AIFM2, Ferroptosis suppressor protein 1 in Homo sapiens [Q9BRQ8] (entries 1 to 198 of 396)

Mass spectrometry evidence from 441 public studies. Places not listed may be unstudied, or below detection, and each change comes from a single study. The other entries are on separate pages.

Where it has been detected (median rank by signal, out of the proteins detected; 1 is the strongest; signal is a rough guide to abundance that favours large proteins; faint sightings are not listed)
  adipocytes | rank 320 of 3700 (2 studies, 290 to 350)
  bile duct | rank 540 of 4600 (1 study)
  LS1034 cells | rank 760 of 7900 (1 study)
  CaOV3 cells | rank 660 of 5000 (1 study)
  A549-ACE2 cells (Homo sapiens with Severe acute respiratory syndrome-related coronavirus) | rank 710 of 5700 (1 study)
  subcutaneous adipose tissue | rank 600 of 3900 (3 studies, 460 to 710)
  BLM cells | rank 1100 of 7700 (1 study)
  pancreatic duct-like organoids | rank 780 of 3900 (1 study)
  visceral adipose tissue | rank 630 of 2400 (2 studies, 490 to 770)
  HepAD38 cells | rank 900 of 4400 (1 study)
  A549-ACE2 cells | rank 1100 of 6000 (2 studies, 720 to 1400)
  A549-ACE2 cells (Homo sapiens with Severe acute respiratory syndrome coronavirus 2) | rank 1200 of 6000 (2 studies, 760 to 1700)
  enteroids | rank 1300 of 6300 (1 study)
  LS180 cells | rank 1800 of 11000 (1 study)
  NCI-H1975 cells | rank 1600 of 7900 (1 study)
  JHOC-5 cells | rank 1500 of 6900 (2 studies, 1400 to 1500)
  cultured adipocytes | rank 1400 of 6000 (1 study)
  hTERT RPE-1 cells | rank 1700 of 7800 (2 studies, 1100 to 2400)
  GP2d cells | rank 1600 of 6200 (1 study)
  SK-MEL-2 cells | rank 1700 of 6600 (1 study)
  macrophages | rank 1300 of 3600 (2 studies, 420 to 2100)
  SK-MEL-147 cells | rank 1900 of 8000 (1 study)
  LS174T cells | rank 1500 of 4700 (2 studies, 750 to 2200)
  thoracic aorta | rank 1800 of 6800 (1 study)
  HepG2 cells | rank 1700 of 6200 (19 studies, middle half 1500 to 1900)
  NIH:OVCAR-3 cells | rank 1600 of 4900 (1 study)
  pheochromocytoma cells | rank 1300 of 3600 (1 study)
  SK-MEL-28 cells | rank 2400 of 11000 (1 study)
  A549 cells (Homo sapiens with Influenza A virus) | rank 1900 of 7100 (4 studies, 1800 to 3000)
  Huh7 cells (Homo sapiens with SARS coronavirus) | rank 1900 of 6500 (1 study)
  pancreatic stellate cells | rank 1500 of 4200 (1 study)
  intestinal epithelial cell monolayers | rank 1700 of 5500 (1 study)
  cultured cancer cells | rank 2100 of 8300 (1 study)
  SW620 cells | rank 2000 of 6800 (3 studies, 1300 to 2000)
  SNU-C5 cells (Homo sapiens with Escherichia coli) | rank 2300 of 9100 (1 study)
  trophectoderm-like cells | rank 2300 of 8600 (1 study)
  HPAC cells | rank 1900 of 6100 (1 study)
  HCCLM3 cells | rank 1900 of 5800 (1 study)
  liver spheroids | rank 1900 of 5900 (1 study)
  U251 cells | rank 2000 of 6600 (2 studies, 1700 to 2300)
  HCT-15 cells | rank 1800 of 5400 (1 study)
  MNT-1 cells | rank 1900 of 5800 (2 studies, 1700 to 2100)
  NCI-H838 cells | rank 1400 of 3100 (1 study)
  SNU-C5 cells | rank 2300 of 8000 (1 study)
  hepatocyte-like cells | rank 1500 of 3300 (1 study)
  pancreatic cancer cells | rank 2200 of 7000 (2 studies, 2100 to 2300)
  C3A cells | rank 1500 of 3400 (1 study)
  DU145 cells | rank 2100 of 6200 (2 studies, 1600 to 2600)
  myospheres | rank 1300 of 2500 (1 study)
  ovarian tumor | rank 2500 of 8900 (1 study)
  monocyte-derived macrophages | rank 2000 of 5700 (5 studies, 820 to 2400)
  A549 cells (Homo sapiens with Simian adenovirus Y25 with Severe acute respiratory syndrome coronavirus 2) | rank 2200 of 6400 (1 study)
  WM239A cells | rank 2300 of 7200 (1 study)
  microglia | rank 2400 of 7200 (1 study)
  Huh7 cells (Homo sapiens with MERS coronavirus) | rank 2300 of 6900 (1 study)
  A549 cells | rank 2300 of 6500 (24 studies, middle half 2000 to 2700)
  adrenal gland | rank 2300 of 6900 (2 studies, 1700 to 3000)
  SCaBER cells | rank 2100 of 5400 (1 study)
  SU.86.86 cells | rank 2500 of 7900 (1 study)
  tumor pericytes | rank 2100 of 5600 (1 study)
  glioma stem cells | rank 2400 of 7000 (3 studies, 2000 to 6500)
  SW480 cells | rank 2400 of 6900 (7 studies, 1200 to 3200)
  HEK293A cells | rank 1900 of 4400 (1 study)
  A431 cells | rank 2600 of 8000 (2 studies, 2000 to 3200)
  H1944 cells | rank 1500 of 2700 (1 study)
  Capan-2 cells | rank 1400 of 2400 (1 study)
  U2OS cells | rank 2300 of 5900 (14 studies, middle half 1600 to 2600)
  ES-2 cells | rank 2000 of 4800 (1 study)
  SW1463 cells | rank 2700 of 8600 (1 study)
  PEO1 cells | rank 2400 of 6300 (1 study)
  RKO cells | rank 2200 of 5200 (9 studies, middle half 1800 to 2400)
  SK-OV-3 cells | rank 2100 of 4900 (1 study)
  mesenchymal stem cells | rank 2400 of 6300 (1 study)
  NCI-H2030 cells | rank 2300 of 5600 (2 studies)
  granulosa cells | rank 2300 of 5700 (1 study)
  QBI-293 cells | rank 2600 of 7000 (1 study)
  colon organoids | rank 2700 of 7500 (1 study)
  brown adipocytes | rank 1700 of 3100 (1 study)
  glioblastoma stem cells | rank 1700 of 2900 (2 studies, 1500 to 1900)
  carotid atherosclerotic plaque | rank 2100 of 4400 (1 study)
  HCT116 cells | rank 2400 of 6000 (24 studies, middle half 2000 to 2900)
  SW48 cells | rank 1800 of 3400 (1 study)
  KM12SM cells | rank 2600 of 6700 (1 study)
  OE19 cells | rank 1800 of 3200 (1 study)
  intestinal organoid monolayers (Homo sapiens with microbial community) | rank 2500 of 6300 (1 study)
  SGBS preadipocytes | rank 1600 of 2600 (1 study)
  liver metastasis | rank 2700 of 7000 (1 study)
  breast | rank 2200 of 5000 (2 studies, 1600 to 2900)
  HFE145 cells | rank 1600 of 2400 (1 study)
  cervical squamous cell carcinoma cells | rank 2600 of 6300 (1 study)
  A549-hACE2 cells | rank 2600 of 6700 (1 study)
  foreskin fibroblasts | rank 3100 of 9000 (1 study)
  ERα-CALUX cells | rank 2200 of 4700 (1 study)
  A549-hACE2 cells (Homo sapiens with Severe acute respiratory syndrome coronavirus 2) | rank 2700 of 6700 (1 study)
  OVCAR-3 cells | rank 3100 of 8700 (2 studies, 2100 to 4000)
  GAMG cells | rank 2800 of 7000 (2 studies, 2100 to 3400)
  DKFZ-BT66 cells | rank 2500 of 5700 (1 study)
  A375R cells | rank 2500 of 5600 (1 study)
  A549 cells (Homo sapiens with Severe acute respiratory syndrome coronavirus 2) | rank 2400 of 5200 (2 studies, 1900 to 2900)
  HT-29 cells | rank 3000 of 8300 (4 studies, 2800 to 4100)
  colon cancer cells | rank 2600 of 6100 (1 study)
  DLD-1 cells | rank 2300 of 4600 (7 studies, 850 to 2700)
  A549 cells (Homo sapiens with Influenza B virus) | rank 2400 of 5300 (1 study)
  osteoblasts | rank 2800 of 7100 (1 study)
  TT cells | rank 3000 of 8100 (1 study)
  colon goblet cells | rank 2800 of 6800 (1 study)
  A549 cells (Homo sapiens with Human adenovirus C serotype 5) | rank 2500 of 5600 (1 study)
  AGS cells | rank 2500 of 5300 (3 studies, 2100 to 4900)
  PSN1 cells | rank 3200 of 8900 (1 study)
  H4 neuroglioma cells | rank 2000 of 3500 (1 study)
  HFFF-TERT fibroblasts (Homo sapiens with human cytomegalovirus) | rank 2700 of 5800 (1 study)
  MDA-MB-231 cells | rank 2600 of 5700 (20 studies, middle half 2000 to 3100)
  patient-derived tumoroids | rank 2900 of 6600 (1 study)
  Huh7 cells | rank 3100 of 7400 (9 studies, middle half 2500 to 4300)
  skeletal muscle myotubes | rank 2100 of 3400 (2 studies, 1700 to 2500)
  bone marrow mesenchymal stem cells | rank 3000 of 7100 (1 study)
  dermal fibroblasts | rank 2800 of 6100 (4 studies, 1500 to 4000)
  kidney | rank 2900 of 6400 (1 study)
  EA.hy926 cells | rank 3200 of 7900 (2 studies, 2200 to 4300)
  CA1 region of hippocampus | rank 2700 of 5300 (1 study)
  HAP1 cells | rank 3100 of 7100 (9 studies, middle half 2100 to 3900)
  mesangial cells | rank 3000 of 6800 (1 study)
  skull bone marrow | rank 2400 of 4300 (1 study)
  hepatocytes | rank 2600 of 5100 (1 study)
  jejunal enteroids | rank 3000 of 6700 (1 study)
  UPMM2 cells | rank 2000 of 3000 (1 study)
  NCI-H660 cells | rank 3600 of 9500 (1 study)
  induced hepatocytes | rank 2800 of 5900 (1 study)
  melanoma | rank 3200 of 7400 (2 studies, 2500 to 3800)
  KYSE-270 cells | rank 3300 of 8300 (1 study)
  MelJuSo cells | rank 3000 of 6700 (1 study)
  H460 cells | rank 2600 of 4800 (2 studies, 1900 to 3300)
  MEG-01 cells | rank 3200 of 7400 (1 study)
  lung tumor | rank 3100 of 6800 (2 studies, 2200 to 4000)
  KM12C cells | rank 3100 of 6800 (1 study)
  bladder cancer cell lines | rank 2600 of 4900 (1 study)
  Caco-2 cells | rank 2700 of 5000 (2 studies, 1200 to 4100)
  low-grade serous ovarian cancer cells | rank 2200 of 3400 (1 study)
  UM-UC-3 cells | rank 2700 of 5200 (1 study)
  1321N1 cells | rank 4000 of 11000 (1 study)
  HL-60 cells | rank 2400 of 3800 (1 study)
  iPSC-derived cardiomyocytes | rank 3100 of 6500 (1 study)
  fibroblasts | rank 3300 of 7200 (2 studies, 2500 to 4000)
  gastric cancer cell lines | rank 3300 of 7500 (1 study)
  OMM2.3 cells | rank 2200 of 3300 (1 study)
  VL-17A cells | rank 3000 of 6100 (1 study)
  H441 cells | rank 3400 of 7600 (1 study)
  T24 cells | rank 3400 of 7700 (2 studies, 2600 to 4300)
  lung | rank 3700 of 8800 (3 studies, 3500 to 5200)
  AC16 cells | rank 3200 of 6500 (2 studies, 2800 to 3500)
  KM12 cells | rank 3200 of 6700 (1 study)
  hippocampus | rank 2900 of 5300 (1 study)
  HaCaT cells | rank 3600 of 8400 (3 studies, 3400 to 4400)
  MCF7 cells | rank 3400 of 7200 (11 studies, middle half 2800 to 4000)
  synovial membrane | rank 3300 of 7000 (1 study)
  giant cell tumor of bone cells | rank 3400 of 7000 (1 study)
  K562 cells | rank 3200 of 6200 (17 studies, middle half 2200 to 4000)
  LM2 cells | rank 3500 of 7400 (1 study)
  urothelial tumor cells | rank 2500 of 3700 (1 study)
  osteosarcoma cells | rank 3400 of 7100 (1 study)
  LPS141 cells | rank 3300 of 6600 (1 study)
  Panc 10.05 cells | rank 3000 of 5500 (1 study)
  Hep3B2.1-7 cells | rank 3300 of 6600 (1 study)
  monocyte-derived mature dendritic cells (Homo sapiens with Human alphaherpesvirus 2) | rank 2600 of 3800 (1 study)
  SUM159PT cells | rank 3200 of 6000 (4 studies, 2700 to 3900)
  ARPE-19 cells | rank 3800 of 8300 (1 study)
  NCI-H1568 cells | rank 3500 of 7200 (1 study)
  colorectal tumor | rank 3700 of 8000 (2 studies, 3100 to 4300)
  THP-1 macrophages | rank 3100 of 5500 (3 studies, 3000 to 3300)
  hepatic stellate cells | rank 3400 of 6400 (1 study)
  OVSAHO cells | rank 3000 of 5000 (1 study)
  fibroblasts (Homo sapiens with Human betaherpesvirus 5) | rank 3500 of 6900 (1 study)
  Panc-1 cells | rank 3400 of 6600 (5 studies, 2200 to 4900)
  T-REx-293 cells | rank 4000 of 8900 (1 study)
  MIA PaCa-2 cells | rank 3400 of 6100 (7 studies, 2400 to 4800)
  HT-1080 cells | rank 4000 of 8500 (2 studies, 3500 to 4400)
  iPSC-derived astrocytes | rank 3400 of 6100 (2 studies, 3200 to 3500)
  A375 cells | rank 3400 of 6200 (7 studies, 180 to 5300)
  Calu-3 cells | rank 3800 of 7400 (2 studies, 3200 to 4400)
  entorhinal cortex | rank 3100 of 4800 (1 study)
  BT-20 cells | rank 4000 of 8100 (1 study)
  Hs 578T cells | rank 3300 of 5600 (2 studies, 3200 to 3400)
  fibroblasts (Homo sapiens with human cytomegalovirus) | rank 3600 of 6600 (1 study)
  SKM-1 cells | rank 3400 of 6000 (1 study)
  synovial fibroblasts | rank 3400 of 6000 (1 study)
  temporal artery | rank 2900 of 4200 (1 study)
  cancer cell lines | rank 3600 of 6600 (1 study)
  liver | rank 3200 of 5100 (7 studies, 510 to 4200)
  valve interstitial cells | rank 3900 of 7600 (1 study)
  pelvis bone marrow | rank 3300 of 5500 (1 study)
  gingival fibroblasts (Homo sapiens with Human alphaherpesvirus 1) | rank 3200 of 5200 (1 study)
  SH-SY5Y cells | rank 4100 of 8400 (3 studies, 4000 to 6400)
  22Rv1 cells | rank 3200 of 5100 (1 study)
  transplanted colon organoids | rank 3700 of 6700 (1 study)
  OE33 cells | rank 3100 of 4600 (2 studies, 2400 to 3800)
  HEK293T cells | rank 3800 of 7100 (3 studies, 3500 to 6100)
  HEK293 cells | rank 4000 of 7500 (13 studies, middle half 2700 to 4600)
  Caco-2 cells (Homo sapiens with Severe acute respiratory syndrome coronavirus 2) | rank 3600 of 6300 (2 studies, 3400 to 3900)